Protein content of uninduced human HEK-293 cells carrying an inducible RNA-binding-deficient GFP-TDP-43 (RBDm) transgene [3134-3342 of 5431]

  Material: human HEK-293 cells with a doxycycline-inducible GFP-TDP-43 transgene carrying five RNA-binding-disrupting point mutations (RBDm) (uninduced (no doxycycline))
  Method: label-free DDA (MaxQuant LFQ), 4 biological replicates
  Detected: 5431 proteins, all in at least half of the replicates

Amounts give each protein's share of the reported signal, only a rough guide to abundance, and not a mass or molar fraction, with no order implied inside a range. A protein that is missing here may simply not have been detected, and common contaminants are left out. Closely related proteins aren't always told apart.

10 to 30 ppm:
  AACS – Acetoacetyl-CoA synthetase
  ABCB7 – Iron-sulfur clusters transporter ABCB7, mitochondrial
  ABHD10 – Palmitoyl-protein thioesterase ABHD10, mitochondrial
  ABHD12 – Lysophosphatidylserine lipase ABHD12
  ABHD14B – Putative protein-lysine deacylase ABHD14B
  ACTR1B – Beta-centractin
  AKT2 – RAC-beta serine/threonine-protein kinase
  ANAPC16 – Anaphase-promoting complex subunit 16
  ATXN7L3B – Ataxin-7-like protein 3B
  AURKB – Aurora kinase B
  BACC1 – BPTF-associated chromatin complex component 1
  BAX – Apoptosis regulator BAX
  BCL2L13 – Bcl-2-like protein 13
  BET1 – BET1 homolog
  BRD8 – Bromodomain-containing protein 8
  C11orf54 – Ester hydrolase C11orf54
  C5orf24 – UPF0461 protein C5orf24
  C6orf120 – UPF0669 protein C6orf120
  CAP2 – Adenylyl cyclase-associated protein 2
  CASP7 – Caspase-7
  CCDC85C – Coiled-coil domain-containing protein 85C
  CCNT1 – Cyclin-T1
  CDK7 – Cyclin-dependent kinase 7
  CDKN2C – Cyclin-dependent kinase 4 inhibitor C
  CENPE – Centromere-associated protein E
  CEP43 – Centrosomal protein 43
  CGN – Cingulin
  CIT – Citron Rho-interacting kinase
  CLU – Clusterin
  CNOT10 – CCR4-NOT transcription complex subunit 10
  COG4 – Conserved oligomeric Golgi complex subunit 4
  COQ8A – Atypical kinase COQ8A, mitochondrial
  COX7A2L – Cytochrome c oxidase subunit 7A2-like, mitochondrial
  CUSTOS – Protein CUSTOS
  CUTC – Copper homeostasis protein cutC homolog
  CYB5R1 – NADH-cytochrome b5 reductase 1
  DAD1 – Dolichyl-diphosphooligosaccharide--protein glycosyltransferase subunit DAD1
  DAG1 – Dystroglycan 1
  DCTN3 – Dynactin subunit 3
  DDX28 – Probable ATP-dependent RNA helicase DDX28
  DDX31 – ATP-dependent DNA helicase DDX31
  DHX40 – Probable ATP-dependent RNA helicase DHX40
  DNAJC1 – DnaJ homolog subfamily C member 1
  DNASE2 – Deoxyribonuclease-2-alpha
  DPM3 – Dolichol-phosphate mannosyltransferase subunit 3
  DPY30 – Protein dpy-30 homolog
  DRAP1 – Dr1-associated corepressor
  DUS2 – tRNA-dihydrouridine(20) synthase [NAD(P)+]-like
  DUS3L – tRNA-dihydrouridine(47) synthase [NAD(P)(+)]-like
  DVL2 – Segment polarity protein dishevelled homolog DVL-2
  ECSIT – Evolutionarily conserved signaling intermediate in Toll pathway, mitochondrial
  EDRF1 – Erythroid differentiation-related factor 1
  EEFSEC – Selenocysteine-specific elongation factor
  EIF4ENIF1 – Eukaryotic translation initiation factor 4E transporter
  EP300 – Histone acetyltransferase p300
  EPS8 – Epidermal growth factor receptor kinase substrate 8
  ERBIN – Erbin
  ERO1B – ERO1-like protein beta
  EXOC3 – Exocyst complex component 3
  EXOC6 – Exocyst complex component 6
  EXOSC8 – Exosome complex component RRP43
  FAHD1 – Oxaloacetate tautomerase FAHD1, mitochondrial
  FAM111B – Serine protease FAM111B
  FHOD1 – FH1/FH2 domain-containing protein 1
  FOXK2 – Forkhead box protein K2
  FRG1 – Protein FRG1
  GAMT – Guanidinoacetate N-methyltransferase
  GATC – Glutamyl-tRNA(Gln) amidotransferase subunit C, mitochondrial
  GBA1 – Lysosomal acid glucosylceramidase
  GOLM2 – Protein GOLM2
  GON7 – EKC/KEOPS complex subunit GON7
  GOSR2 – Golgi SNAP receptor complex member 2
  GPD1L – Glycerol-3-phosphate dehydrogenase 1-like protein
  GPN1 – GPN-loop GTPase 1
  HAX1 – HCLS1-associated protein X-1
  HIKESHI – Protein Hikeshi
  HIP1R – Huntingtin-interacting protein 1-related protein
  HLTF – Helicase-like transcription factor
  HOMER1 – Homer protein homolog 1
  HOOK3 – Protein Hook homolog 3
  HSCB – Iron-sulfur cluster co-chaperone protein HscB
  HSPA12A – Heat shock 70 kDa protein 12A
  HTATIP2 – Protein HTATIP2
  IAH1 – Isoamyl acetate-hydrolyzing esterase 1 homolog
  IBTK – Inhibitor of Bruton tyrosine kinase
  IDH3G – Isocitrate dehydrogenase [NAD] subunit gamma, mitochondrial
  IFT74 – Intraflagellar transport protein 74 homolog
  IRAK1 – Interleukin-1 receptor-associated kinase 1
  ISG20L2 – Interferon-stimulated 20 kDa exonuclease-like 2
  KAT7 – Histone acetyltransferase KAT7
  KIF14 – Kinesin-like protein KIF14
  KIF21A – Kinesin-like protein KIF21A
  KMT2A – Histone-lysine N-methyltransferase 2A
  LCMT1 – Leucine carboxyl methyltransferase 1
  LGALSL – Galectin-related protein
  LNPK – Endoplasmic reticulum junction formation protein lunapark
  LRRC41 – Leucine-rich repeat-containing protein 41
  MACROD1 – ADP-ribose glycohydrolase MACROD1
  MAP7 – Ensconsin
  MECP2 – Methyl-CpG-binding protein 2
  METTL13 – eEF1A lysine and N-terminal methyltransferase
  MIER1 – Mesoderm induction early response protein 1
  MIS18A – Protein Mis18-alpha
  MOCS3 – Adenylyltransferase and sulfurtransferase MOCS3
  MOSPD2 – Motile sperm domain-containing protein 2
  MRGBP – MRG/MORF4L-binding protein
  MRPL21 – Large ribosomal subunit protein bL21m
  MRPL32 – Large ribosomal subunit protein bL32m
  MRPL42 – Large ribosomal subunit protein mL42
  MRPS14 – Small ribosomal subunit protein uS14m
  MRPS21 – Small ribosomal subunit protein bS21m
  MRPS28 – Small ribosomal subunit protein bS1m
  MRPS33 – Small ribosomal subunit protein mS33
  MT-ATP8 – ATP synthase F(0) complex subunit 8
  MTMR6 – Phosphatidylinositol-3,5-bisphosphate 3-phosphatase MTMR6
  MYO1E – Unconventional myosin-Ie
  MYO5A – Unconventional myosin-Va
  NAGK – N-acetyl-D-glucosamine kinase
  NCBP2 – Nuclear cap-binding protein subunit 2
  NDUFA12 – NADH dehydrogenase [ubiquinone] 1 alpha subcomplex subunit 12
  NF1 – Neurofibromin
  NOM1 – Nucleolar MIF4G domain-containing protein 1
  NUDT1 – Oxidized purine nucleoside triphosphate hydrolase
  OCIAD2 – OCIA domain-containing protein 2
  OCRL – Inositol polyphosphate 5-phosphatase OCRL
  OTUD4 – OTU domain-containing protein 4
  OXR1 – Oxidation resistance protein 1
  PALS1 – Protein PALS1
  PCYOX1 – Prenylcysteine oxidase 1
  PDLIM7 – PDZ and LIM domain protein 7
  PDXP – Chronophin
  PEX5 – Peroxisomal targeting signal 1 receptor
  PFN2 – Profilin-2
  PIBF1 – Progesterone-induced-blocking factor 1
  POLR3E – DNA-directed RNA polymerase III subunit RPC5
  PPP1CB – Serine/threonine-protein phosphatase PP1-beta catalytic subunit
  PRKCD – Protein kinase C delta type
  PRPF38B – Pre-mRNA-splicing factor 38B
  PRXL2A – Peroxiredoxin-like 2A
  PTER – N-acetyltaurine hydrolase
  PTK2 – Focal adhesion kinase 1
  PURB – Transcriptional regulator protein Pur-beta
  RAB13 – Ras-related protein Rab-13
  RABGAP1 – Rab GTPase-activating protein 1
  RAI1 – Retinoic acid-induced protein 1
  RANBP9 – Ran-binding protein 9
  RAP1A – Ras-related protein Rap-1A
  RAP2C – Ras-related protein Rap-2c
  RBX1 – E3 ubiquitin-protein ligase RBX1
  REEP4 – Receptor expression-enhancing protein 4
  RELA – Transcription factor p65
  RIMOC1 – RAB7A-interacting MON1-CCZ1 complex subunit 1
  RINT1 – RAD50-interacting protein 1
  RNASET2 – Ribonuclease T2
  RRP15 – RRP15-like protein
  RTCA – RNA 3'-terminal phosphate cyclase
  SASS6 – Spindle assembly abnormal protein 6 homolog
  SATB1 – DNA-binding protein SATB1
  SEC24B – Protein transport protein Sec24B
  SEL1L – Protein sel-1 homolog 1
  SELENBP1 – Methanethiol oxidase
  SETDB1 – Histone-lysine N-methyltransferase SETDB1
  SIRT2 – NAD-dependent protein deacetylase sirtuin-2
  SKA1 – SKA complex subunit 1
  SLC19A1 – Reduced folate transporter
  SLC25A19 – Mitochondrial thiamine pyrophosphate carrier
  SLC2A1 – Solute carrier family 2, facilitated glucose transporter member 1
  SLIT2 – Slit homolog 2 protein
  SMAD2/SMAD3 – Mothers against decapentaplegic homolog 2
  SNUPN – Snurportin-1
  SPC25 – Kinetochore protein Spc25
  SPCS1 – Signal peptidase complex subunit 1
  SRP19 – Signal recognition particle 19 kDa protein
  SUN1 – SUN domain-containing protein 1
  SYPL1 – Synaptophysin-like protein 1
  TAOK1 – Serine/threonine-protein kinase TAO1
  TASOR – Protein TASOR
  TBC1D10B – TBC1 domain family member 10B
  TCF20 – Transcription factor 20
  TDP1 – Tyrosyl-DNA phosphodiesterase 1
  TELO2 – Telomere length regulation protein TEL2 homolog
  THEM6 – Protein THEM6
  THOC6 – THO complex subunit 6
  THTPA – Thiamine-triphosphatase
  TIGAR – Fructose-2,6-bisphosphatase TIGAR
  TMUB1 – Transmembrane and ubiquitin-like domain-containing protein 1
  TNPO2 – Transportin-2
  TRA2A – Transformer-2 protein homolog alpha
  TRIM4 – E3 ubiquitin-protein ligase TRIM4
  TSPYL1 – Testis-specific Y-encoded-like protein 1
  TTC33 – Tetratricopeptide repeat protein 33
  TTC5 – Tetratricopeptide repeat protein 5
  TUT4 – Terminal uridylyltransferase 4
  UACA – Uveal autoantigen with coiled-coil domains and ankyrin repeats
  UBXN4 – UBX domain-containing protein 4
  URB2 – Unhealthy ribosome biogenesis protein 2 homolog
  VPS52 – Vacuolar protein sorting-associated protein 52 homolog
  WARS2 – Tryptophan--tRNA ligase, mitochondrial
  WASF2 – Actin-binding protein WASF2
  WDR11 – WD repeat-containing protein 11
  WDR33 – pre-mRNA 3' end processing protein WDR33
  WDR48 – WD repeat-containing protein 48
  XIAP – E3 ubiquitin-protein ligase XIAP
  XRCC3 – DNA repair protein XRCC3
  XRCC4 – DNA repair protein XRCC4
  ZFAND1 – AN1-type zinc finger protein 1
  ZFAND6 – AN1-type zinc finger protein 6
  ZNF106 – Zinc finger protein 106
  ZNF318 – Zinc finger protein 318